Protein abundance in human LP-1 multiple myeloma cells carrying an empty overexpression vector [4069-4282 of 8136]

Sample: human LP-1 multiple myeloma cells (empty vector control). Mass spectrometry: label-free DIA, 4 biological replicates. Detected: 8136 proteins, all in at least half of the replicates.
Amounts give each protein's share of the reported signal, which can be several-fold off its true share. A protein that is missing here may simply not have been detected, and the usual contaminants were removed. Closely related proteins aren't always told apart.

PIAS4 (E3 SUMO-protein ligase PIAS4): 22 ppm; BCAS3 (BCAS3 microtubule associated cell migration factor): 22 ppm; FKBP7 (Peptidyl-prolyl cis-trans isomerase FKBP7): 22 ppm; SLC12A2 (Solute carrier family 12 member 2): 22 ppm; USP48 (Ubiquitin carboxyl-terminal hydrolase 48): 22 ppm; ADD3 (Gamma-adducin): 22 ppm; MED30 (Mediator of RNA polymerase II transcription subunit 30): 22 ppm; UPF3B (Regulator of nonsense transcripts 3B): 22 ppm; DENND4C (DENN domain-containing protein 4C): 22 ppm; DIP2B (Disco-interacting protein 2 homolog B): 22 ppm; SETD2 (Histone-lysine N-methyltransferase SETD2): 22 ppm; MIA2 (Melanoma inhibitory activity protein 2): 22 ppm; PITPNC1 (Cytoplasmic phosphatidylinositol transfer protein 1): 22 ppm; DNAJC17 (DnaJ homolog subfamily C member 17): 22 ppm; RANBP6 (Ran-binding protein 6): 22 ppm; FASTKD5 (FAST kinase domain-containing protein 5, mitochondrial): 22 ppm; MTCH1 (Mitochondrial carrier homolog 1): 22 ppm.
TAX1BP3 (Tax1-binding protein 3): 22 ppm; USP47 (Ubiquitin carboxyl-terminal hydrolase 47): 22 ppm; CCNA2 (Cyclin-A2): 22 ppm; CEP170 (Centrosomal protein of 170 kDa): 22 ppm; ICE1 (Little elongation complex subunit 1): 22 ppm; FLYWCH1 (FLYWCH-type zinc finger-containing protein 1): 22 ppm; ATG2B (Autophagy-related protein 2 homolog B): 22 ppm; ATP2C1 (Calcium-transporting ATPase type 2C member 1): 22 ppm; TIGAR (Fructose-2,6-bisphosphatase TIGAR): 22 ppm; COQ6 (Ubiquinone biosynthesis monooxygenase COQ6, mitochondrial): 22 ppm; EHD3 (EH domain-containing protein 3): 22 ppm; INTS5 (Integrator complex subunit 5): 22 ppm; FASTKD2 (FAST kinase domain-containing protein 2, mitochondrial): 22 ppm; HS2ST1 (Heparan sulfate 2-O-sulfotransferase 1): 22 ppm; MSH3 (DNA mismatch repair protein Msh3): 22 ppm; ECSIT (Evolutionarily conserved signaling intermediate in Toll pathway, mitochondrial): 22 ppm; PTPN1 (Tyrosine-protein phosphatase non-receptor type 1): 22 ppm.
MIS12 (Protein MIS12 homolog): 22 ppm; RAB5A (Ras-related protein Rab-5A): 22 ppm; C2CD5 (C2 domain-containing protein 5): 22 ppm; FTL (Ferritin light chain): 22 ppm; TRUB1 (Pseudouridylate synthase TRUB1): 22 ppm; WDFY1 (WD repeat and FYVE domain-containing protein 1): 22 ppm; ARGLU1 (Arginine and glutamate-rich protein 1): 22 ppm; CCDC51 (Mitochondrial potassium channel): 22 ppm; PPP1R18 (Phostensin): 21 ppm; WFS1 (Wolframin): 21 ppm; RETREG3 (Reticulophagy regulator 3): 21 ppm; STT3B (Dolichyl-diphosphooligosaccharide--protein glycosyltransferase subunit STT3B): 21 ppm; DCAF6 (DDB1- and CUL4-associated factor 6): 21 ppm; NEMF (Ribosome quality control complex subunit NEMF): 21 ppm; COMMD1 (COMM domain-containing protein 1): 21 ppm; LGALSL (Galectin-related protein): 21 ppm; MLLT1 (Protein ENL): 21 ppm.
TMEM126B (Complex I assembly factor TMEM126B, mitochondrial): 21 ppm; MRPL35 (Large ribosomal subunit protein bL35m): 21 ppm; OXA1L (Mitochondrial inner membrane protein OXA1L): 21 ppm; THNSL1 (Threonine synthase-like 1): 21 ppm; NARF (Nuclear prelamin A recognition factor): 21 ppm; NUDT8 (Mitochondrial coenzyme A diphosphatase NUDT8): 21 ppm; PRR14L (Protein PRR14L): 21 ppm; FCHO2 (F-BAR domain only protein 2): 21 ppm; ARMC10 (Armadillo repeat-containing protein 10): 21 ppm; MFF (Mitochondrial fission factor): 21 ppm; CDC20 (Cell division cycle protein 20 homolog): 21 ppm; IFT25 (Intraflagellar transport protein 25 homolog): 21 ppm; POP7 (Ribonuclease P protein subunit p20): 21 ppm; VPS51 (Vacuolar protein sorting-associated protein 51 homolog): 21 ppm; GNPTG (N-acetylglucosamine-1-phosphotransferase subunit gamma): 21 ppm; HMGN2 (Non-histone chromosomal protein HMG-17): 21 ppm; PRKCD (Protein kinase C delta type): 21 ppm.
FADD (FAS-associated death domain protein): 21 ppm; FAS (Tumor necrosis factor receptor superfamily member 6): 21 ppm; CBX4 (E3 SUMO-protein ligase CBX4): 21 ppm; KHDC4 (KH homology domain-containing protein 4): 21 ppm; NDUFB5 (NADH dehydrogenase [ubiquinone] 1 beta subcomplex subunit 5, mitochondrial): 21 ppm; GNE (Bifunctional UDP-N-acetylglucosamine 2-epimerase/N-acetylmannosamine kinase): 21 ppm; MED18 (Mediator of RNA polymerase II transcription subunit 18): 21 ppm; SPINT2 (Kunitz-type protease inhibitor 2): 21 ppm; TXNL4A (Thioredoxin-like protein 4A): 21 ppm; INTS9 (Integrator complex subunit 9): 21 ppm; CHD3 (Chromodomain-helicase-DNA-binding protein 3): 21 ppm; FBXL18 (F-box/LRR-repeat protein 18): 21 ppm; ZMIZ2 (Zinc finger MIZ domain-containing protein 2): 21 ppm; ZNF516 (Zinc finger protein 516): 21 ppm; TRPT1 (tRNA 2'-phosphotransferase 1): 21 ppm; KIN (DNA/RNA-binding protein KIN17): 21 ppm; ERCC1 (DNA excision repair protein ERCC-1): 21 ppm.
BRD7 (Bromodomain-containing protein 7): 21 ppm; PRMT7 (Protein arginine N-methyltransferase 7): 21 ppm; RSL24D1 (Probable ribosome biogenesis protein RLP24): 21 ppm; CLK3 (Dual specificity protein kinase CLK3): 21 ppm; PIR (Pirin): 21 ppm; AMPD1 (AMP deaminase 1): 21 ppm; DNTTIP1 (Deoxynucleotidyltransferase terminal-interacting protein 1): 21 ppm; CEP192 (Centrosomal protein of 192 kDa): 21 ppm; CDK5RAP2 (CDK5 regulatory subunit-associated protein 2): 21 ppm; CTNNB1 (Catenin beta-1): 21 ppm; ELOVL1 (Very long chain fatty acid elongase 1): 21 ppm; RTTN (Rotatin): 21 ppm; TRAPPC11 (Trafficking protein particle complex subunit 11): 21 ppm; CD63 (CD63 antigen): 21 ppm; EMSY (BRCA2-interacting transcriptional repressor EMSY): 21 ppm; RBM28 (RNA-binding protein 28): 21 ppm; POTEJ (POTE ankyrin domain family member J): 21 ppm.
TCF12 (Transcription factor 12): 21 ppm; HAX1 (HCLS1-associated protein X-1): 21 ppm; NOL8 (Nucleolar protein 8): 21 ppm; SLC16A3 (Monocarboxylate transporter 4): 21 ppm; ZFAND1 (AN1-type zinc finger protein 1): 21 ppm; AKAP17A (A-kinase anchor protein 17A): 21 ppm; MED10 (Mediator of RNA polymerase II transcription subunit 10): 21 ppm; ZNG1B (Zinc-regulated GTPase metalloprotein activator 1B): 21 ppm; CYFIP1 (Cytoplasmic FMR1-interacting protein 1): 21 ppm; MAFF (Transcription factor MafF): 21 ppm; STRN3 (Striatin-3): 21 ppm; THUMPD3 (tRNA (guanine(6)-N(2))-methyltransferase THUMP3): 21 ppm; CCDC22 (Coiled-coil domain-containing protein 22): 21 ppm; RAPGEF6 (Rap guanine nucleotide exchange factor 6): 21 ppm; SUV39H2 (Histone-lysine N-methyltransferase SUV39H2): 21 ppm; METTL18 (Histidine protein methyltransferase 1 homolog): 21 ppm; OPA3 (Optic atrophy 3 protein): 21 ppm.
PCYOX1L (Prenylcysteine oxidase 1-like): 21 ppm; NFRKB (Nuclear factor related to kappa-B-binding protein): 21 ppm; NT5C2 (Cytosolic purine 5'-nucleotidase): 21 ppm; GPR89A/GPR89B (Golgi pH regulator A): 21 ppm; STBD1 (Starch-binding domain-containing protein 1): 21 ppm; RAB11FIP1 (Rab11 family-interacting protein 1): 21 ppm; TIMMDC1 (Complex I assembly factor TIMMDC1, mitochondrial): 21 ppm; LENG8 (Leukocyte receptor cluster member 8): 21 ppm; SAMD9L (Sterile alpha motif domain-containing protein 9-like): 21 ppm; YKT6 (Synaptobrevin homolog YKT6): 21 ppm; MT-ND1 (NADH-ubiquinone oxidoreductase chain 1): 21 ppm; TBC1D22A (TBC1 domain family member 22A): 21 ppm; SLC25A13 (Electrogenic aspartate/glutamate antiporter SLC25A13, mitochondrial): 21 ppm; HECTD1 (E3 ubiquitin-protein ligase HECTD1): 21 ppm; AFDN (Afadin): 21 ppm; SLC35A4 (SLC35A4 upstream open reading frame protein): 21 ppm; MYEF2 (Myelin expression factor 2): 21 ppm.
SDF2 (Stromal cell-derived factor 2): 21 ppm; DOK1 (Docking protein 1): 21 ppm; PI4KB (Phosphatidylinositol 4-kinase beta): 21 ppm; STK38 (Serine/threonine-protein kinase 38): 21 ppm; CHTF18 (Chromosome transmission fidelity protein 18 homolog): 21 ppm; FBXO30 (F-box only protein 30): 21 ppm; METTL2B (tRNA N(3)-cytidine methyltransferase METTL2B): 21 ppm; TWF1 (Twinfilin-1): 21 ppm; MIEN1 (Migration and invasion enhancer 1): 21 ppm; WASHC5 (WASH complex subunit 5): 21 ppm; CDYL2 (Chromodomain Y-like protein 2): 21 ppm; NCBP2AS2 (Protein NCBP2AS2): 21 ppm; SAMD1 (Sterile alpha motif domain-containing protein 1): 21 ppm; RCC1L (RCC1-like G exchanging factor-like protein): 21 ppm; GNB4 (Guanine nucleotide-binding protein subunit beta-4): 21 ppm; TBC1D23 (TBC1 domain family member 23): 21 ppm; SLC25A12 (Electrogenic aspartate/glutamate antiporter SLC25A12, mitochondrial): 21 ppm.
HLA-DMA (HLA class II histocompatibility antigen, DM alpha chain): 21 ppm; MSRB2 (Methionine-R-sulfoxide reductase B2, mitochondrial): 21 ppm; OSBPL9 (Oxysterol-binding protein-related protein 9): 21 ppm; TFDP1 (Transcription factor Dp-1): 21 ppm; GPALPP1 (GPALPP motifs-containing protein 1): 21 ppm; WASHC3 (WASH complex subunit 3): 21 ppm; SGF29 (SAGA-associated factor 29): 21 ppm; MGME1 (Mitochondrial genome maintenance exonuclease 1): 21 ppm; LARP4 (La-related protein 4): 20 ppm; SPN (Leukosialin): 20 ppm; TCP11L1 (T-complex protein 11-like protein 1): 20 ppm; YES1 (Tyrosine-protein kinase Yes): 20 ppm; LDLRAP1 (Low density lipoprotein receptor adapter protein 1): 20 ppm; TRAF3 (TNF receptor-associated factor 3): 20 ppm; SNX17 (Sorting nexin-17): 20 ppm; DAGLB (Diacylglycerol lipase-beta): 20 ppm; DCAF11 (DDB1- and CUL4-associated factor 11): 20 ppm.
LYRM4 (LYR motif-containing protein 4): 20 ppm; GUF1 (Translation factor GUF1, mitochondrial): 20 ppm; SCAF11 (Protein SCAF11): 20 ppm; COTL1 (Coactosin-like protein): 20 ppm; MRPS21 (Small ribosomal subunit protein bS21m): 20 ppm; POLR1H (DNA-directed RNA polymerase I subunit RPA12): 20 ppm; DOCK4 (Dedicator of cytokinesis protein 4): 20 ppm; CTTN (Src substrate cortactin): 20 ppm; PDCL (Phosducin-like protein): 20 ppm; SMG1 (Serine/threonine-protein kinase SMG1): 20 ppm; EDEM3 (ER degradation-enhancing alpha-mannosidase-like protein 3): 20 ppm; PLSCR1 (Phospholipid scramblase 1): 20 ppm; CNOT11 (CCR4-NOT transcription complex subunit 11): 20 ppm; FBRS (Probable fibrosin-1): 20 ppm; TMA7 (Translation machinery-associated protein 7): 20 ppm; TRIM56 (E3 ubiquitin-protein ligase TRIM56): 20 ppm; WDR76 (WD repeat-containing protein 76): 20 ppm.
TMEM43 (Transmembrane protein 43): 20 ppm; BLOC1S1 (Biogenesis of lysosome-related organelles complex 1 subunit 1): 20 ppm; SRXN1 (Sulfiredoxin-1): 20 ppm; PHC3 (Polyhomeotic-like protein 3): 20 ppm; CPD (Carboxypeptidase D): 20 ppm; ZFTRAF1 (Zinc finger TRAF-type-containing protein 1): 20 ppm; INPP5F (Phosphatidylinositide phosphatase SAC2): 20 ppm; TSEN34 (tRNA-splicing endonuclease subunit Sen34): 20 ppm; MAPK8 (Mitogen-activated protein kinase 8): 20 ppm; PARVB (Beta-parvin): 20 ppm; MSL1 (Male-specific lethal 1 homolog): 20 ppm; RGS1 (Regulator of G-protein signaling 1): 20 ppm; SMYD5 (Protein-lysine N-trimethyltransferase SMYD5): 20 ppm; PHF23 (PHD finger protein 23): 20 ppm; TIMM22 (Mitochondrial import inner membrane translocase subunit Tim22): 20 ppm; EXOC2 (Exocyst complex component 2): 20 ppm; DEPTOR (DEP domain-containing mTOR-interacting protein): 20 ppm.
PPP4R3B (Serine/threonine-protein phosphatase 4 regulatory subunit 3B): 20 ppm; CRIP2 (Cysteine-rich protein 2): 20 ppm; TTC12 (Tetratricopeptide repeat protein 12): 20 ppm; PTEN (Phosphatidylinositol 3,4,5-trisphosphate 3-phosphatase and dual-specificity protein phosphatase PTEN): 20 ppm; NCAPD3 (Condensin-2 complex subunit D3): 20 ppm; PMF1 (Polyamine-modulated factor 1): 20 ppm; DENND4A (C-myc promoter-binding protein): 20 ppm; RFX1 (MHC class II regulatory factor RFX1): 20 ppm; YIPF3 (Protein YIPF3): 20 ppm; L1RE1 (LINE-1 retrotransposable element ORF1 protein): 20 ppm.